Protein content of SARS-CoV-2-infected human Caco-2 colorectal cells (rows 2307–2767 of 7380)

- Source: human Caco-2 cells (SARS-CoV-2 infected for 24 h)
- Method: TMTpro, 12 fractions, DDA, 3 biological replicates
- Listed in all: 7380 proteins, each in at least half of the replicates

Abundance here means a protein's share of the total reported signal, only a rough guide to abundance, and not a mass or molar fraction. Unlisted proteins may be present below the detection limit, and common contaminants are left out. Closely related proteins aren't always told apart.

- LEO1	68 ppm
- XAB2	68 ppm
- TACSTD2	67 ppm
- DYNLRB1	67 ppm
- SCARB1	67 ppm
- HSPA14	67 ppm
- SC5D	67 ppm
- TIGAR	67 ppm
- CRYBG1	67 ppm
- GPRC5A	67 ppm
- MLH1	67 ppm
- STX5	67 ppm
- ERC1	67 ppm
- ABHD11	67 ppm
- FAU	67 ppm
- PRKAA1	67 ppm
- CPT1A	67 ppm
- RAB5IF	67 ppm
- MRPS16	67 ppm
- TXN2	67 ppm
- TELO2	67 ppm
- WIPF2	67 ppm
- TMSB10	67 ppm
- CAB39	67 ppm
- GTF3C5	67 ppm
- SERPINB5	67 ppm
- LLGL2	66 ppm
- PSME3IP1	66 ppm
- GYG1	66 ppm
- CXADR	66 ppm
- TOR1AIP2	66 ppm
- HOOK1	66 ppm
- PXN	66 ppm
- NCBP2	66 ppm
- DAB2	66 ppm
- ATL2	66 ppm
- PPP2CA	66 ppm
- NXN	66 ppm
- RIOX2	66 ppm
- ATXN2	66 ppm
- NDC80	66 ppm
- LARP4	66 ppm
- VIRMA	66 ppm
- POLR1E	66 ppm
- SMYD2	66 ppm
- NDUFA2	66 ppm
- KNOP1	66 ppm
- SUGP2	66 ppm
- SDF2L1	66 ppm
- DAP3	66 ppm
- NDUFA10	66 ppm
- GTPBP1	66 ppm
- PSME4	66 ppm
- AKAP9	65 ppm
- ARAP1	65 ppm
- SMARCD1	65 ppm
- PNO1	65 ppm
- MGST1	65 ppm
- CDK5	65 ppm
- EEF1A1	65 ppm
- CHAMP1	65 ppm
- UACA	65 ppm
- VWA8	65 ppm
- PAM16	65 ppm
- CBFB	65 ppm
- MTPN	65 ppm
- ALG2	65 ppm
- MYG1	65 ppm
- PAK4	65 ppm
- DNAJB12	64 ppm
- EXOC4	64 ppm
- NELFB	64 ppm
- PCYT1A	64 ppm
- EEF1A2	64 ppm
- ETHE1	64 ppm
- GCDH	64 ppm
- NENF	64 ppm
- NIFK	63 ppm
- ERG28	63 ppm
- GTPBP10	63 ppm
- NAE1	63 ppm
- FKBP10	63 ppm
- PUS1	63 ppm
- CHD1	63 ppm
- GAPVD1	63 ppm
- EMC8	63 ppm
- SMPD4	63 ppm
- CLPTM1L	63 ppm
- CDC23	63 ppm
- MRPS18A	63 ppm
- WASHC5	63 ppm
- HMGN3	63 ppm
- DHFR	63 ppm
- SDF2	63 ppm
- PPP1R2	63 ppm
- PPP1R7	62 ppm
- AAAS	62 ppm
- LUZP1	62 ppm
- TEX10	62 ppm
- PNKP	62 ppm
- TRIP12	62 ppm
- HDHD3	62 ppm
- NOL9	62 ppm
- HACD2	62 ppm
- NES	62 ppm
- RPA3	62 ppm
- TXLNG	62 ppm
- NUMB	62 ppm
- NDUFA11	62 ppm
- PM20D2	62 ppm
- TBCD	62 ppm
- NUDT5	62 ppm
- MRPL58	61 ppm
- PDPR	61 ppm
- CCDC50	61 ppm
- EIF2B2	61 ppm
- UBE2C	61 ppm
- BDH1	61 ppm
- SRSF4	61 ppm
- PTRH2	61 ppm
- RETSAT	61 ppm
- CARMIL1	61 ppm
- MRPL49	61 ppm
- STXBP3	61 ppm
- DERA	61 ppm
- LUC7L	61 ppm
- WDR18	61 ppm
- GAA	61 ppm
- LRRC40	61 ppm
- PRORP	61 ppm
- MOB1B	61 ppm
- NDUFA8	61 ppm
- INTS3	61 ppm
- ORC3	61 ppm
- PIN4	61 ppm
- GNPNAT1	61 ppm
- SHROOM3	61 ppm
- BTF3L4	61 ppm
- PPIG	61 ppm
- PLD3	61 ppm
- LGALS8	61 ppm
- TXNDC9	60 ppm
- BCL2L1	60 ppm
- PHIP	60 ppm
- TACC1	60 ppm
- TUBGCP2	60 ppm
- AGO2	60 ppm
- USP22	60 ppm
- PPP1R10	60 ppm
- UQCRQ	60 ppm
- PWP1	60 ppm
- PLK1	60 ppm
- FAM120A	60 ppm
- ZC3H4	60 ppm
- SKIC3	60 ppm
- L2HGDH	60 ppm
- MRPS26	60 ppm
- ARID2	60 ppm
- SYNGR2	60 ppm
- AUP1	60 ppm
- PRTFDC1	60 ppm
- NT5DC2	60 ppm
- PTPN23	60 ppm
- DHX37	59 ppm
- CHLSN	59 ppm
- CDK6	59 ppm
- NKRF	59 ppm
- YES1	59 ppm
- GOLPH3	59 ppm
- TMEM120A	59 ppm
- EI24	59 ppm
- LSM14A	59 ppm
- PI4KA	59 ppm
- SSR1	59 ppm
- GRN	59 ppm
- CBL	59 ppm
- CWC22	59 ppm
- PRKCI	59 ppm
- COQ9	59 ppm
- COX20	59 ppm
- RRP7A	59 ppm
- FHL2	59 ppm
- EXOC5	59 ppm
- NDUFB6	59 ppm
- BPTF	59 ppm
- FTO	59 ppm
- H2AC21	58 ppm
- DDI2	58 ppm
- HMGCL	58 ppm
- SLC27A2	58 ppm
- DHX8	58 ppm
- ARHGEF2	58 ppm
- AKAP12	58 ppm
- MRPS30	58 ppm
- AASDHPPT	58 ppm
- MRPS6	58 ppm
- SF3B6	58 ppm
- CHEK1	58 ppm
- APP	58 ppm
- TAP2	58 ppm
- PDE12	58 ppm
- RASA1	58 ppm
- MCAT	58 ppm
- KIF3B	58 ppm
- AURKA	58 ppm
- CCDC93	58 ppm
- RTF1	58 ppm
- KIF13B	58 ppm
- SLC35A4	58 ppm
- FUT8	58 ppm
- MORF4L1	58 ppm
- DNAJC5	58 ppm
- RCOR1	57 ppm
- NT5C3A	57 ppm
- CARHSP1	57 ppm
- GOLIM4	57 ppm
- ZC3H11A	57 ppm
- TXNL4A	57 ppm
- MTX2	57 ppm
- S100A16	57 ppm
- WASF2	57 ppm
- DOCK7	57 ppm
- DPF2	57 ppm
- RPRD2	57 ppm
- OGFOD1	57 ppm
- SEPTIN8	57 ppm
- MAN2C1	57 ppm
- SMARCAD1	57 ppm
- SPECC1	57 ppm
- MGMT	57 ppm
- ATRX	57 ppm
- SKP2	57 ppm
- CMSS1	57 ppm
- RBM12B	57 ppm
- DICER1	57 ppm
- PREB	57 ppm
- POLD2	56 ppm
- CKS1B	56 ppm
- AGMAT	56 ppm
- NDUFAF2	56 ppm
- PLEKHA7	56 ppm
- ITM2B	56 ppm
- RAB22A	56 ppm
- AP3M1	56 ppm
- RBM26	56 ppm
- PRPS1	56 ppm
- MAP2K2	56 ppm
- ARHGEF16	56 ppm
- YY1	56 ppm
- MSI2	56 ppm
- ARMC10	56 ppm
- FDXR	56 ppm
- VTA1	56 ppm
- FOXRED1	56 ppm
- RCN2	55 ppm
- GOSR1	55 ppm
- PKP4	55 ppm
- TRMT1L	55 ppm
- EPB41L5	55 ppm
- ADPGK	55 ppm
- UBLCP1	55 ppm
- ELP1	55 ppm
- RBBP5	55 ppm
- PON2	55 ppm
- CTSZ	55 ppm
- WRNIP1	55 ppm
- RAB8B	55 ppm
- UBL5	55 ppm
- FAM83B	55 ppm
- LCLAT1	55 ppm
- PALS2	55 ppm
- PPP1R9B	55 ppm
- UBXN4	55 ppm
- ITPA	55 ppm
- CFAP20	54 ppm
- RAB3D	54 ppm
- FIS1	54 ppm
- NUP58	54 ppm
- TRIOBP	54 ppm
- NELFA	54 ppm
- CAPG	54 ppm
- EARS2	54 ppm
- VAMP7	54 ppm
- NEK7	54 ppm
- PPP4R1	54 ppm
- KDM2A	54 ppm
- ANXA9	54 ppm
- ARMC6	54 ppm
- ITPR2	54 ppm
- SMARCB1	54 ppm
- COASY	54 ppm
- PDLIM7	54 ppm
- RBBP6	54 ppm
- CYBA	54 ppm
- UTP11	54 ppm
- SREK1	53 ppm
- SCAMP3	53 ppm
- BRAT1	53 ppm
- DIP2B	53 ppm
- LAS1L	53 ppm
- DCTN4	53 ppm
- GLYR1	53 ppm
- PPP4R3A	53 ppm
- XPNPEP3	53 ppm
- EXOC2	53 ppm
- ADI1	53 ppm
- GOLM1	53 ppm
- LGALS1	53 ppm
- NF2	53 ppm
- HMCES	53 ppm
- ACP2	52 ppm
- GCA	52 ppm
- SRSF11	52 ppm
- CHCHD6	52 ppm
- PLBD2	52 ppm
- AKR1C3	52 ppm
- RRP9	52 ppm
- YTHDC1	52 ppm
- COL18A1	52 ppm
- KIF11	52 ppm
- VPS16	52 ppm
- GINS4	52 ppm
- SLC25A20	52 ppm
- PCCA	52 ppm
- VAC14	52 ppm
- CD276	52 ppm
- ITPRID2	52 ppm
- GNA13	52 ppm
- MMAB	52 ppm
- EXOSC1	52 ppm
- ERCC6L	52 ppm
- NRCAM	52 ppm
- LSM12	52 ppm
- UBE3A	52 ppm
- UTP18	51 ppm
- KIF20A	51 ppm
- SCAMP2	51 ppm
- GPC3	51 ppm
- RAVER1	51 ppm
- ANAPC1	51 ppm
- CPSF3	51 ppm
- OARD1	51 ppm
- BAZ2A	51 ppm
- CIAO1	51 ppm
- TYMS	51 ppm
- GOSR2	51 ppm
- FASTKD5	51 ppm
- DCUN1D1	51 ppm
- OSBPL3	51 ppm
- CTCF	51 ppm
- PPP2R5D	51 ppm
- KAT7	51 ppm
- ELOVL1	51 ppm
- UFSP2	51 ppm
- SMAP1	51 ppm
- LSM4	51 ppm
- SEPHS1	51 ppm
- RBM42	51 ppm
- SNRPE	51 ppm
- RHOT2	51 ppm
- UHRF1	51 ppm
- STAMBP	50 ppm
- NF1	50 ppm
- APOO	50 ppm
- HNMT	50 ppm
- NELFE	50 ppm
- ALCAM	50 ppm
- RBM47	50 ppm
- VPS45	50 ppm
- TGFBI	50 ppm
- SCIN	50 ppm
- DIABLO	50 ppm
- TIAL1	50 ppm
- GOLGA5	50 ppm
- CMBL	50 ppm
- DECR2	50 ppm
- POLD3	50 ppm
- NUDCD2	50 ppm
- RAP1A	50 ppm
- FAHD1	50 ppm
- TMTC3	50 ppm
- SRSF2	50 ppm
- TRAPPC3	50 ppm
- NDUFB9	50 ppm
- GRK2	50 ppm
- GIGYF2	50 ppm
- NARS2	50 ppm
- MOB4	50 ppm
- POLR2E	50 ppm
- USP48	50 ppm
- C21orf33	50 ppm
- CD81	50 ppm
- SH2D4A	49 ppm
- ACTN2	49 ppm
- SPEN	49 ppm
- SAAL1	49 ppm
- TUBG1	49 ppm
- TBC1D15	49 ppm
- NOP16	49 ppm
- AACS	49 ppm
- INTS1	49 ppm
- REEP3	49 ppm
- CENPF	49 ppm
- KPNA6	49 ppm
- SCD	49 ppm
- MRPL17	49 ppm
- URB1	49 ppm
- SIRT1	49 ppm
- NCOR2	49 ppm
- MIA2	49 ppm
- BIRC6	49 ppm
- RABGGTA	49 ppm
- GNL3L	49 ppm
- LMAN2L	49 ppm
- TSR2	49 ppm
- STRBP	49 ppm
- RANBP3	49 ppm
- LRP1	49 ppm
- BCAS2	49 ppm
- NQO1	49 ppm
- STAT2	48 ppm
- TK1	48 ppm
- TATDN1	48 ppm
- PBXIP1	48 ppm
- ATG3	48 ppm
- ASPSCR1	48 ppm
- RHPN2	48 ppm
- TBK1	48 ppm
- ISYNA1	48 ppm
- ARIH1	48 ppm
- SLC37A4	48 ppm
- BUD31	48 ppm
- PRSS23	48 ppm
- MED14	48 ppm
- SLC27A4	48 ppm
- SKIC2	48 ppm
- UIMC1	48 ppm
- ZMAT2	48 ppm
- PMM2	48 ppm
- AK1	48 ppm
- MPHOSPH8	48 ppm
- H1-4	48 ppm
- GOPC	47 ppm
- SRFBP1	47 ppm
- PLCB3	47 ppm
- INPPL1	47 ppm
- COG2	47 ppm
- RAB25	47 ppm
- SPG7	47 ppm
- REEP6	47 ppm
- SUGP1	47 ppm
- MTARC1	47 ppm
- EXOSC6	47 ppm
- SAR1B	47 ppm
- TIMM17B	47 ppm
- SCPEP1	47 ppm
- NDUFV2	47 ppm
- APPL2	47 ppm
- IPO8	47 ppm
- STARD3	47 ppm
- PPP4C	47 ppm